ZMO0353 4-diphosphocytidyl-2C-methyl-D-erythritol synthase, Zymomonas mobilis

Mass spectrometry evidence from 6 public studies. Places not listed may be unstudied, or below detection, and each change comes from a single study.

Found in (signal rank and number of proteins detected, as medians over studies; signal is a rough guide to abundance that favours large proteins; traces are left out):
cultured cells [no. 600 of 1500 (6 studies, 540 to 630)]

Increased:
cell pellets of Zymomonas mobilis ZM4 expressing Caulobacter crescentus glycosyl hydrolase GH3 | cellobiose-adapted growth vs glucose growth | 1.7x (n=3)
extracellular fraction (culture supernatant) of Zymomonas mobilis ZM4 expressing Caulobacter crescentus glycosyl hydrolase GH3 | cellobiose-adapted growth vs glucose growth | 1.6x (n=3)
Zymomonas mobilis ZM4 cells grown in rich medium with glucose | aerobic vs anaerobic growth, rich medium, growth phase | 1.5x (n=3)
anaerobic minimal-medium cultures of Zymomonas mobilis ZM4 grown on glucose | 6 h vs first sample during ammonium-limited shift to N2 fixation | 1.6x (n=3)
Zymomonas mobilis ZM4 cultures grown anaerobically | 0.15 M isobutanol vs untreated minimal medium | 1.7x (n=4)